**Primary human hepatocyte spheroids exposed to free fatty acids versus normal medium (RIPA lysis)**

Free fatty acid exposure of primary human hepatocyte spheroids is used to model the lipid accumulation of non-alcoholic fatty liver disease. Treated and untreated spheroids were lysed in RIPA detergent buffer with acetone precipitation and quantified with TMT labels. Excess fatty acids are normally esterified and stored in cytoplasmic lipid droplets.

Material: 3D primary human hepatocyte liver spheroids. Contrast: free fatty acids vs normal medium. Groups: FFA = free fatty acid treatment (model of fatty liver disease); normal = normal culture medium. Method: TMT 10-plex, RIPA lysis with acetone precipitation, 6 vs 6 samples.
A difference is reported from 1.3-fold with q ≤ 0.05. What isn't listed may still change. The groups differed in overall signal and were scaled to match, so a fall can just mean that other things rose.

Of 1348 proteins tested, 1 was higher and none lower in “FFA” than in “normal”.

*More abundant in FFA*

| Symbol | Protein | Fold | Replicates agreeing |
| --- | --- | --- | --- |
| PLIN2 | Perilipin-2 | 1.8x | 6/6 |

Perilipin-2, the main coat protein of lipid droplets in hepatocytes and a marker of steatosis, rises with fatty acid exposure. Sample loading was uneven between channels with this extraction method, which may have limited the detection of smaller changes.